# XP_020932933.1 eukaryotic translation initiation factor 6 isoform X1 in Sus scrofa

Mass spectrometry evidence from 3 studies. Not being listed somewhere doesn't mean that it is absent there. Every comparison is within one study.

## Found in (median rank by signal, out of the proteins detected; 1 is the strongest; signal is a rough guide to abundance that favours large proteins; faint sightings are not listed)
  muscle satellite cells | no. 580 of 2700 (1 study)
  skeletal muscle | no. 800 of 2100 (1 study)
  heart | no. 980 of 1700 (1 study)
  skeletal muscle (upper arm) | no. 1000 of 1600 (1 study)
  skeletal muscle (thigh) | no. 1100 of 1700 (1 study)

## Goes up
  skeletal muscle of domestic pigs; DMD exon 52 deletion vs wild type, younger than 1 week: quantified only in DMD <1 week (n=4)